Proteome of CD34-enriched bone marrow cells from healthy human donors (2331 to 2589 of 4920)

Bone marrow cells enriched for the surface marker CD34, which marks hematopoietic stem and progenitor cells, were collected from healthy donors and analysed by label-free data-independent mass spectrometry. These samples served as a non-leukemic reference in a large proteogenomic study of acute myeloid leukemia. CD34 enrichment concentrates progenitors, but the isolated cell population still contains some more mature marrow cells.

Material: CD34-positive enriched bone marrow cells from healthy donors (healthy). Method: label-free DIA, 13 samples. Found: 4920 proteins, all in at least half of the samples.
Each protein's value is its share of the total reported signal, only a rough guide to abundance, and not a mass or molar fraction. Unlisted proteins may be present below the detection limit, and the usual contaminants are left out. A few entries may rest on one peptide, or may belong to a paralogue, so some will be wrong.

| rank | symbol | accession | name | amount (ppm) |
| --- | --- | --- | --- | --- |
| 2331 | TRABD | Q9H4I3 | TraB domain-containing protein | 42 |
| 2332 | F11R | Q9Y624 | Junctional adhesion molecule A | 42 |
| 2333 | SEC63 | Q9UGP8 | Translocation protein SEC63 homolog | 42 |
| 2334 | ARSB | P15848 | Arylsulfatase B | 42 |
| 2335 | RHEB | Q15382 | GTP-binding protein Rheb | 42 |
| 2336 | NSL1 | Q96IY1 | Kinetochore-associated protein NSL1 homolog | 42 |
| 2337 | CDKN2AIP | Q9NXV6 | CDKN2A-interacting protein | 42 |
| 2338 | WTAP | Q15007 | Pre-mRNA-splicing regulator WTAP | 42 |
| 2339 | PTGR3 | Q8N4Q0 | Prostaglandin reductase 3 | 42 |
| 2340 | APIP | Q96GX9 | Methylthioribulose-1-phosphate dehydratase | 42 |
| 2341 | HTATIP2 | Q9BUP3 | Protein HTATIP2 | 42 |
| 2342 | CKS2 | P33552 | Cyclin-dependent kinases regulatory subunit 2 | 42 |
| 2343 | MRPL58 | Q14197 | Large ribosomal subunit protein mL62 | 42 |
| 2344 | FRG1 | Q14331 | Protein FRG1 | 42 |
| 2345 | PLGRKT | Q9HBL7 | Plasminogen receptor (KT) | 42 |
| 2346 | ADAM10 | O14672 | Disintegrin and metalloproteinase domain-containing protein 10 | 42 |
| 2347 | SEC24C | P53992 | Protein transport protein Sec24C | 42 |
| 2348 | SNX1 | Q13596 | Sorting nexin-1 | 42 |
| 2349 | EXOSC4 | Q9NPD3 | Exosome complex component RRP41 | 42 |
| 2350 | ANKHD1 | Q8IWZ3 | Ankyrin repeat and KH domain-containing protein 1 | 42 |
| 2351 | EIF4EBP2 | Q13542 | Eukaryotic translation initiation factor 4E-binding protein 2 | 42 |
| 2352 | SPI1 | P17947 | Transcription factor PU.1 | 42 |
| 2353 | TMEM164 | Q5U3C3 | Transmembrane protein 164 | 42 |
| 2354 | STAG2 | Q8N3U4 | Cohesin subunit SA-2 | 42 |
| 2355 | IFT27 | Q9BW83 | Intraflagellar transport protein 27 homolog | 42 |
| 2356 | ARHGAP25 | P42331 | Rho GTPase-activating protein 25 | 42 |
| 2357 | TRIP13 | Q15645 | Pachytene checkpoint protein 2 homolog | 42 |
| 2358 | SGSM1 | Q2NKQ1 | Small G protein signaling modulator 1 | 42 |
| 2359 | NPLOC4 | Q8TAT6 | Nuclear protein localization protein 4 homolog | 42 |
| 2360 | MECP2 | P51608 | Methyl-CpG-binding protein 2 | 41 |
| 2361 | PRPF38A | Q8NAV1 | Pre-mRNA-splicing factor 38A | 41 |
| 2362 | RAB8B | Q92930 | Ras-related protein Rab-8B | 41 |
| 2363 | EPB41L2 | O43491 | Band 4.1-like protein 2 | 41 |
| 2364 | FLII | Q13045 | Protein flightless-1 homolog | 41 |
| 2365 | IPO7 | O95373 | Importin-7 | 41 |
| 2366 | GFM1 | Q96RP9 | Elongation factor G, mitochondrial | 41 |
| 2367 | SEH1L | Q96EE3 | Nucleoporin SEH1 | 41 |
| 2368 | WDR33 | Q9C0J8 | pre-mRNA 3' end processing protein WDR33 | 41 |
| 2369 | LRRFIP2 | Q9Y608 | Leucine-rich repeat flightless-interacting protein 2 | 41 |
| 2370 | PIK3CD | O00329 | Phosphatidylinositol 4,5-bisphosphate 3-kinase catalytic subunit delta isoform | 41 |
| 2371 | ENOPH1 | Q9UHY7 | Enolase-phosphatase E1 | 41 |
| 2372 | SULT1A3/SULT1A4 | P0DMM9 | Sulfotransferase 1A3 | 41 |
| 2373 | OPA1 | O60313 | Dynamin-like GTPase OPA1, mitochondrial | 41 |
| 2374 | TSG101 | Q99816 | Tumor susceptibility gene 101 protein | 41 |
| 2375 | MT-CO3 | P00414 | Cytochrome c oxidase subunit 3 | 41 |
| 2376 | ZNF512 | Q96ME7 | Zinc finger protein 512 | 41 |
| 2377 | COPS8 | Q99627 | COP9 signalosome complex subunit 8 | 41 |
| 2378 | PAPSS1 | O43252 | Bifunctional 3'-phosphoadenosine 5'-phosphosulfate synthase 1 | 41 |
| 2379 | PBDC1 | Q9BVG4 | Protein PBDC1 | 41 |
| 2380 | RPIA | P49247 | Ribose-5-phosphate isomerase | 41 |
| 2381 | HS1BP3 | Q53T59 | HCLS1-binding protein 3 | 41 |
| 2382 | MSH3 | P20585 | DNA mismatch repair protein Msh3 | 41 |
| 2383 | GMDS | O60547 | GDP-mannose 4,6 dehydratase | 41 |
| 2384 | TAP1 | Q03518 | Antigen peptide transporter 1 | 41 |
| 2385 | VAC14 | Q08AM6 | Protein VAC14 homolog | 41 |
| 2386 | APOB | P04114 | Apolipoprotein B-100 | 41 |
| 2387 | LIMD2 | Q9BT23 | LIM domain-containing protein 2 | 41 |
| 2388 | FILIP1L | Q4L180 | Filamin A-interacting protein 1-like | 41 |
| 2389 | NT5C3A | Q9H0P0 | Cytosolic 5'-nucleotidase 3A | 41 |
| 2390 | IMPA2 | O14732 | Inositol monophosphatase 2 | 41 |
| 2391 | TEX10 | Q9NXF1 | Testis-expressed protein 10 | 41 |
| 2392 | GCLC | P48506 | Glutamate--cysteine ligase catalytic subunit | 41 |
| 2393 | FASN | P49327 | Fatty acid synthase | 41 |
| 2394 | DNAJC11 | Q9NVH1 | DnaJ homolog subfamily C member 11 | 41 |
| 2395 | SHMT1 | P34896 | Serine hydroxymethyltransferase, cytosolic | 41 |
| 2396 | NAE1 | Q13564 | NEDD8-activating enzyme E1 regulatory subunit | 41 |
| 2397 | SLC25A1 | P53007 | Tricarboxylate transport protein, mitochondrial | 41 |
| 2398 | ENO3 | P13929 | Beta-enolase | 41 |
| 2399 | RCOR1 | Q9UKL0 | REST corepressor 1 | 41 |
| 2400 | TMEM263 | Q8WUH6 | Transmembrane protein 263 | 41 |
| 2401 | SUPT5H | O00267 | Transcription elongation factor SPT5 | 40 |
| 2402 | VAV1 | P15498 | Proto-oncogene vav | 40 |
| 2403 | TIMM10 | P62072 | Mitochondrial import inner membrane translocase subunit Tim10 | 40 |
| 2404 | LARP4B | Q92615 | La-related protein 4B | 40 |
| 2405 | STAM | Q92783 | Signal transducing adapter molecule 1 | 40 |
| 2406 | RPS29 | P62273 | Small ribosomal subunit protein uS14 | 40 |
| 2407 | PHPT1 | Q9NRX4 | 14 kDa phosphohistidine phosphatase | 40 |
| 2408 | SNAP29 | O95721 | Synaptosomal-associated protein 29 | 40 |
| 2409 | SNX17 | Q15036 | Sorting nexin-17 | 40 |
| 2410 | POLDIP3 | Q9BY77 | Polymerase delta-interacting protein 3 | 40 |
| 2411 | EXOSC7 | Q15024 | Exosome complex component RRP42 | 40 |
| 2412 | HBS1L | Q9Y450 | HBS1-like protein | 40 |
| 2413 | VPS25 | Q9BRG1 | Vacuolar protein-sorting-associated protein 25 | 40 |
| 2414 | DTD1 | Q8TEA8 | D-aminoacyl-tRNA deacylase 1 | 40 |
| 2415 | NEK9 | Q8TD19 | Serine/threonine-protein kinase Nek9 | 40 |
| 2416 | ASF1A | Q9Y294 | Histone chaperone ASF1A | 40 |
| 2417 | ARMC1 | Q9NVT9 | Armadillo repeat-containing protein 1 | 40 |
| 2418 | TMUB1 | Q9BVT8 | Transmembrane and ubiquitin-like domain-containing protein 1 | 40 |
| 2419 | DDX19A | Q9NUU7 | ATP-dependent RNA helicase DDX19A | 40 |
| 2420 | CTDSPL2 | Q05D32 | CTD small phosphatase-like protein 2 | 40 |
| 2421 | FAHD2A | Q96GK7 | Oxaloacetate tautomerase FAHD2A, mitochondrial | 40 |
| 2422 | CD2AP | Q9Y5K6 | CD2-associated protein | 40 |
| 2423 | ARRB2 | P32121 | Beta-arrestin-2 | 40 |
| 2424 | ACSL1 | P33121 | Long-chain-fatty-acid--CoA ligase 1 | 40 |
| 2425 | ATP6AP1 | Q15904 | V-type proton ATPase subunit S1 | 40 |
| 2426 | PIK3R1 | P27986 | Phosphatidylinositol 3-kinase regulatory subunit alpha | 40 |
| 2427 | CUTC | Q9NTM9 | Copper homeostasis protein cutC homolog | 40 |
| 2428 | AP1S2 | P56377 | AP-1 complex subunit sigma-2 | 40 |
| 2429 | CIAO2B | Q9Y3D0 | Cytosolic iron-sulfur assembly component 2B | 40 |
| 2430 | OTUD6B | Q8N6M0 | Deubiquitinase OTUD6B | 40 |
| 2431 | MAP2K6 | P52564 | Dual specificity mitogen-activated protein kinase kinase 6 | 40 |
| 2432 | PTGES2 | Q9H7Z7 | Prostaglandin E synthase 2 | 39 |
| 2433 | FECH | P22830 | Ferrochelatase, mitochondrial | 39 |
| 2434 | RRM2 | P31350 | Ribonucleoside-diphosphate reductase subunit M2 | 39 |
| 2435 | GLUL | P15104 | Glutamine synthetase | 39 |
| 2436 | PARVB | Q9HBI1 | Beta-parvin | 39 |
| 2437 | EXOSC3 | Q9NQT5 | Exosome complex component RRP40 | 39 |
| 2438 | ADD3 | Q9UEY8 | Gamma-adducin | 39 |
| 2439 | TRADD | Q15628 | Tumor necrosis factor receptor type 1-associated DEATH domain protein | 39 |
| 2440 | RNASEH2B | Q5TBB1 | Ribonuclease H2 subunit B | 39 |
| 2441 | MRPL24 | Q96A35 | Large ribosomal subunit protein uL24m | 39 |
| 2442 | PAM16 | Q9Y3D7 | Mitochondrial import inner membrane translocase subunit TIM16 | 39 |
| 2443 | MRPL4 | Q9BYD3 | Large ribosomal subunit protein uL4m | 39 |
| 2444 | CCDC6 | Q16204 | Coiled-coil domain-containing protein 6 | 39 |
| 2445 | MRPL11 | Q9Y3B7 | Large ribosomal subunit protein uL11m | 39 |
| 2446 | SCAF8 | Q9UPN6 | SR-related and CTD-associated factor 8 | 39 |
| 2447 | GOLM1 | Q8NBJ4 | Golgi membrane protein 1 | 39 |
| 2448 | LCLAT1 | Q6UWP7 | Lysocardiolipin acyltransferase 1 | 39 |
| 2449 | RRP9 | O43818 | U3 small nucleolar RNA-interacting protein 2 | 39 |
| 2450 | PMM2 | O15305 | Phosphomannomutase 2 | 39 |
| 2451 | ACSL4 | O60488 | Long-chain-fatty-acid--CoA ligase 4 | 39 |
| 2452 | TSSC4 | Q9Y5U2 | U5 small nuclear ribonucleoprotein TSSC4 | 39 |
| 2453 | ISCA2 | Q86U28 | Iron-sulfur cluster assembly 2 homolog, mitochondrial | 39 |
| 2454 | SIN3A | Q96ST3 | Paired amphipathic helix protein Sin3a | 39 |
| 2455 | GIT2 | Q14161 | ARF GTPase-activating protein GIT2 | 39 |
| 2456 | CNOT4 | O95628 | CCR4-NOT transcription complex subunit 4 | 39 |
| 2457 | NAA20 | P61599 | N-alpha-acetyltransferase 20 | 39 |
| 2458 | DYNC1LI1 | Q9Y6G9 | Cytoplasmic dynein 1 light intermediate chain 1 | 39 |
| 2459 | PPP4R3B | Q5MIZ7 | Serine/threonine-protein phosphatase 4 regulatory subunit 3B | 39 |
| 2460 | ZNF428 | Q96B54 | Zinc finger protein 428 | 39 |
| 2461 | TMEM126A | Q9H061 | Transmembrane protein 126A | 39 |
| 2462 | NR2C2AP | Q86WQ0 | Nuclear receptor 2C2-associated protein | 39 |
| 2463 | MAN2A2 | P49641 | Alpha-mannosidase 2x | 39 |
| 2464 | DDX56 | Q9NY93 | Probable ATP-dependent RNA helicase DDX56 | 39 |
| 2465 | P3H1 | Q32P28 | Prolyl 3-hydroxylase 1 | 39 |
| 2466 | OBSCN | Q5VST9 | Obscurin | 39 |
| 2467 | NUP43 | Q8NFH3 | Nucleoporin Nup43 | 39 |
| 2468 | INTS7 | Q9NVH2 | Integrator complex subunit 7 | 39 |
| 2469 | SPART | Q8N0X7 | Spartin | 39 |
| 2470 | PLCB2 | Q00722 | 1-phosphatidylinositol 4,5-bisphosphate phosphodiesterase beta-2 | 39 |
| 2471 | NDUFS8 | O00217 | NADH dehydrogenase [ubiquinone] iron-sulfur protein 8, mitochondrial | 39 |
| 2472 | HBD | P02042 | Hemoglobin subunit delta | 39 |
| 2473 | SNX27 | Q96L92 | Sorting nexin-27 | 39 |
| 2474 | VPS16 | Q9H269 | Vacuolar protein sorting-associated protein 16 homolog | 39 |
| 2475 | SSU72 | Q9NP77 | RNA polymerase II subunit A C-terminal domain phosphatase SSU72 | 39 |
| 2476 | PPP4R1 | Q8TF05 | Serine/threonine-protein phosphatase 4 regulatory subunit 1 | 39 |
| 2477 | MRI1 | Q9BV20 | Methylthioribose-1-phosphate isomerase | 39 |
| 2478 | HSPA14 | Q0VDF9 | Heat shock 70 kDa protein 14 | 39 |
| 2479 | GTPBP4 | Q9BZE4 | GTP-binding protein 4 | 39 |
| 2480 | STX10 | O60499 | Syntaxin-10 | 39 |
| 2481 | VTI1B | Q9UEU0 | Vesicle transport through interaction with t-SNAREs homolog 1B | 38 |
| 2482 | COPS4 | Q9BT78 | COP9 signalosome complex subunit 4 | 38 |
| 2483 | AKAP17A | Q02040 | A-kinase anchor protein 17A | 38 |
| 2484 | CUL1 | Q13616 | Cullin-1 | 38 |
| 2485 | PLD3 | Q8IV08 | 5'-3' exonuclease PLD3 | 38 |
| 2486 | STRN | O43815 | Striatin | 38 |
| 2487 | CD38 | P28907 | ADP-ribosyl cyclase/cyclic ADP-ribose hydrolase 1 | 38 |
| 2488 | XPOT | O43592 | Exportin-T | 38 |
| 2489 | CYBA | P13498 | Cytochrome b-245 light chain | 38 |
| 2490 | LYN | P07948 | Tyrosine-protein kinase Lyn | 38 |
| 2491 | DAP3 | P51398 | Small ribosomal subunit protein mS29 | 38 |
| 2492 | TAB1 | Q15750 | TGF-beta-activated kinase 1 and MAP3K7-binding protein 1 | 38 |
| 2493 | ATXN3 | P54252 | Ataxin-3 | 38 |
| 2494 | OAS3 | Q9Y6K5 | 2'-5'-oligoadenylate synthase 3 | 38 |
| 2495 | EHHADH | Q08426 | Peroxisomal bifunctional enzyme | 38 |
| 2496 | THAP11 | Q96EK4 | THAP domain-containing protein 11 | 38 |
| 2497 | NRDC | O43847 | Nardilysin | 38 |
| 2498 | SH3BP1 | Q9Y3L3 | SH3 domain-binding protein 1 | 38 |
| 2499 | PPHLN1 | Q8NEY8 | Periphilin-1 | 38 |
| 2500 | FAM120A | Q9NZB2 | Constitutive coactivator of PPAR-gamma-like protein 1 | 38 |
| 2501 | POLDIP2 | Q9Y2S7 | Polymerase delta-interacting protein 2 | 38 |
| 2502 | VPS26B | Q4G0F5 | Vacuolar protein sorting-associated protein 26B | 38 |
| 2503 | YES1 | P07947 | Tyrosine-protein kinase Yes | 38 |
| 2504 | PAIP1 | Q9H074 | Polyadenylate-binding protein-interacting protein 1 | 38 |
| 2505 | EMC2 | Q15006 | ER membrane protein complex subunit 2 | 38 |
| 2506 | IPO9 | Q96P70 | Importin-9 | 38 |
| 2507 | GALK2 | Q01415 | N-acetylgalactosamine kinase | 38 |
| 2508 | LAS1L | Q9Y4W2 | Ribosomal biogenesis protein LAS1L | 38 |
| 2509 | ATP6V1H | Q9UI12 | V-type proton ATPase subunit H | 38 |
| 2510 | SLC27A4 | Q6P1M0 | Long-chain fatty acid transport protein 4 | 38 |
| 2511 | SAP30BP | Q9UHR5 | SAP30-binding protein | 38 |
| 2512 | NOL6 | Q9H6R4 | Nucleolar protein 6 | 38 |
| 2513 | IFT25 | Q9Y547 | Intraflagellar transport protein 25 homolog | 38 |
| 2514 | KIF2C | Q99661 | Kinesin-like protein KIF2C | 38 |
| 2515 | DERA | Q9Y315 | Deoxyribose-phosphate aldolase | 38 |
| 2516 | COX20 | Q5RI15 | Cytochrome c oxidase assembly protein COX20, mitochondrial | 38 |
| 2517 | TRMT10C | Q7L0Y3 | tRNA methyltransferase 10 homolog C | 38 |
| 2518 | DEF6 | Q9H4E7 | Differentially expressed in FDCP 6 homolog | 38 |
| 2519 | RRM1 | P23921 | Ribonucleoside-diphosphate reductase large subunit | 38 |
| 2520 | SEC23IP | Q9Y6Y8 | SEC23-interacting protein | 38 |
| 2521 | TNPO3 | Q9Y5L0 | Transportin-3 | 38 |
| 2522 | SERPINH1 | P50454 | Serpin H1 | 38 |
| 2523 | MCMBP | Q9BTE3 | Mini-chromosome maintenance complex-binding protein | 37 |
| 2524 | CNOT2 | Q9NZN8 | CCR4-NOT transcription complex subunit 2 | 37 |
| 2525 | KYAT3 | Q6YP21 | Kynurenine--oxoglutarate transaminase 3 | 37 |
| 2526 | RASGRP2 | Q7LDG7 | RAS guanyl-releasing protein 2 | 37 |
| 2527 | CYBC1 | Q9BQA9 | Cytochrome b-245 chaperone 1 | 37 |
| 2528 | TTC1 | Q99614 | Tetratricopeptide repeat protein 1 | 37 |
| 2529 | SELPLG | Q14242 | P-selectin glycoprotein ligand 1 | 37 |
| 2530 | PHF6 | Q8IWS0 | PHD finger protein 6 | 37 |
| 2531 | MECR | Q9BV79 | Enoyl-[acyl-carrier-protein] reductase, mitochondrial | 37 |
| 2532 | EMC1 | Q8N766 | ER membrane protein complex subunit 1 | 37 |
| 2533 | PEA15 | Q15121 | Astrocytic phosphoprotein PEA-15 | 37 |
| 2534 | COQ6 | Q9Y2Z9 | Ubiquinone biosynthesis monooxygenase COQ6, mitochondrial | 37 |
| 2535 | MT-ND4 | P03905 | NADH-ubiquinone oxidoreductase chain 4 | 37 |
| 2536 | MCCC1 | Q96RQ3 | Methylcrotonoyl-CoA carboxylase subunit alpha, mitochondrial | 37 |
| 2537 | AP3M1 | Q9Y2T2 | AP-3 complex subunit mu-1 | 37 |
| 2538 | EPB41 | P11171 | Protein 4.1 | 37 |
| 2539 | UBE2G1 | P62253 | Ubiquitin-conjugating enzyme E2 G1 | 37 |
| 2540 | CNOT11 | Q9UKZ1 | CCR4-NOT transcription complex subunit 11 | 37 |
| 2541 | XPO7 | Q9UIA9 | Exportin-7 | 37 |
| 2542 | KIF22 | Q14807 | Kinesin-like protein KIF22 | 37 |
| 2543 | TOMM40 | O96008 | Mitochondrial import receptor subunit TOM40 homolog | 37 |
| 2544 | DTX3L | Q8TDB6 | E3 ubiquitin-protein ligase DTX3L | 37 |
| 2545 | LANCL2 | Q9NS86 | LanC-like protein 2 | 37 |
| 2546 | ZNRD2 | O60232 | Protein ZNRD2 | 37 |
| 2547 | SH3GL1 | Q99961 | Endophilin-A2 | 37 |
| 2548 | PACS1 | Q6VY07 | Phosphofurin acidic cluster sorting protein 1 | 37 |
| 2549 | MFSD1 | Q9H3U5 | Lysosomal dipeptide transporter MFSD1 | 37 |
| 2550 | APOH | P02749 | Beta-2-glycoprotein 1 | 37 |
| 2551 | FUCA1 | P04066 | Tissue alpha-L-fucosidase | 37 |
| 2552 | RHOT1 | Q8IXI2 | Mitochondrial Rho GTPase 1 | 37 |
| 2553 | MRPS17 | Q9Y2R5 | Small ribosomal subunit protein uS17m | 37 |
| 2554 | POLR1C | O15160 | DNA-directed RNA polymerases I and III subunit RPAC1 | 37 |
| 2555 | MCCC2 | Q9HCC0 | Methylcrotonoyl-CoA carboxylase beta chain, mitochondrial | 37 |
| 2556 | CASP8 | Q14790 | Caspase-8 | 37 |
| 2557 | NCK1 | P16333 | SH2/SH3 adapter protein NCK1 | 37 |
| 2558 | YTHDF1 | Q9BYJ9 | YTH domain-containing family protein 1 | 37 |
| 2559 | HCK | P08631 | Tyrosine-protein kinase HCK | 37 |
| 2560 | UFD1 | Q92890 | Ubiquitin recognition factor in ER-associated degradation protein 1 | 37 |
| 2561 | CNOT1 | A5YKK6 | CCR4-NOT transcription complex subunit 1 | 37 |
| 2562 | ASL | P04424 | Argininosuccinate lyase | 37 |
| 2563 | GATAD2A | Q86YP4 | Transcriptional repressor p66-alpha | 37 |
| 2564 | EVI2B | P34910 | Protein EVI2B | 37 |
| 2565 | BCAT1 | P54687 | Branched-chain-amino-acid aminotransferase, cytosolic | 37 |
| 2566 | PWP1 | Q13610 | Periodic tryptophan protein 1 homolog | 37 |
| 2567 | NPEPL1 | Q8NDH3 | Probable aminopeptidase NPEPL1 | 37 |
| 2568 | SKAP2 | O75563 | Src kinase-associated phosphoprotein 2 | 37 |
| 2569 | GMPPA | Q96IJ6 | Mannose-1-phosphate guanylyltransferase regulatory subunit alpha | 37 |
| 2570 | CCNL1 | Q9UK58 | Cyclin-L1 | 37 |
| 2571 | SERPINB2 | P05120 | Plasminogen activator inhibitor 2 | 37 |
| 2572 | DCTN1 | Q14203 | Dynactin subunit 1 | 37 |
| 2573 | ZCCHC8 | Q6NZY4 | Zinc finger CCHC domain-containing protein 8 | 37 |
| 2574 | THOC5 | Q13769 | THO complex subunit 5 | 37 |
| 2575 | SS18 | Q15532 | Protein SSXT | 36 |
| 2576 | CPSF1 | Q10570 | Cleavage and polyadenylation specificity factor subunit 1 | 36 |
| 2577 | PPP4R2 | Q9NY27 | Serine/threonine-protein phosphatase 4 regulatory subunit 2 | 36 |
| 2578 | TRAPPC8 | Q9Y2L5 | Trafficking protein particle complex subunit 8 | 36 |
| 2579 | RBM4 | Q9BWF3 | RNA-binding protein 4 | 36 |
| 2580 | LARP7 | Q4G0J3 | La-related protein 7 | 36 |
| 2581 | SNTB1 | Q13884 | Beta-1-syntrophin | 36 |
| 2582 | CWF19L1 | Q69YN2 | CWF19-like protein 1 | 36 |
| 2583 | RPRD1A | Q96P16 | Regulation of nuclear pre-mRNA domain-containing protein 1A | 36 |
| 2584 | LPCAT3 | Q6P1A2 | Lysophospholipid acyltransferase 5 | 36 |
| 2585 | CPSF2 | Q9P2I0 | Cleavage and polyadenylation specificity factor subunit 2 | 36 |
| 2586 | HDDC3 | Q8N4P3 | Guanosine-3',5'-bis(diphosphate) 3'-pyrophosphohydrolase MESH1 | 36 |
| 2587 | SRP19 | P09132 | Signal recognition particle 19 kDa protein | 36 |
| 2588 | POLR2C | P19387 | DNA-directed RNA polymerase II subunit RPB3 | 36 |
| 2589 | PLEKHF2 | Q9H8W4 | Pleckstrin homology domain-containing family F member 2 | 36 |